Title: HM13 Uncharacterized protein, Gallus gallus

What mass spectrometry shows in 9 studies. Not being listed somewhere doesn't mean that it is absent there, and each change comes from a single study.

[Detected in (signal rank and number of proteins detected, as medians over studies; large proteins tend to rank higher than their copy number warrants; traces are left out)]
midbrain	#630 of 5800 (1 study)
liver	#860 of 5300 (1 study)
DT40 cells	#1200 of 5100 (2 studies, 970 to 1400)
chondrogenic micromass culture	#1600 of 5900 (1 study)
bursa of Fabricius (Gallus gallus with Reticuloendotheliosis virus)	#1700 of 5600 (1 study)
brain	#1900 of 6300 (1 study)
embryonic fibroblasts	#1400 of 2300 (1 study)

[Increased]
day 15 vs day 1 of chondrogenic culture, in chondrogenic micromass cultures from chicken embryonic limb bud chondroprogenitor cells: 2-fold (n=3)
day 6 vs day 1 of chondrogenic culture, in chondrogenic micromass cultures from chicken embryonic limb bud chondroprogenitor cells: 1.8-fold (n=3)

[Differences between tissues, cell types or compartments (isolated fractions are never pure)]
migrasomes (collagen) vs cell body, in Gallus gallus embryo cells: 4.4-fold higher (n=3)